# ssa2 Probable heat shock protein ssa2, Schizosaccharomyces pombe [O59855]

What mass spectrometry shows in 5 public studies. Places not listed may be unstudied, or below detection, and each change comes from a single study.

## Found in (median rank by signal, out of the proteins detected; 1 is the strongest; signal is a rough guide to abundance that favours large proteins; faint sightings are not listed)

- cultured cells	rank 10 of 1800 (4 studies, 1 to 12)

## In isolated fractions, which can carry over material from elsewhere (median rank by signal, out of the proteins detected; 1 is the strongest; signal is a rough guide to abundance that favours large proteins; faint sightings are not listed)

- cultured cells, culture medium	rank 40 of 2800 (1 study)

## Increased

- culture medium of Schizosaccharomyces pombe cells grown in defined synthetic medium for 12 h | phosphate starvation for 12 h vs phosphate-replete medium | 2.1x (n=3)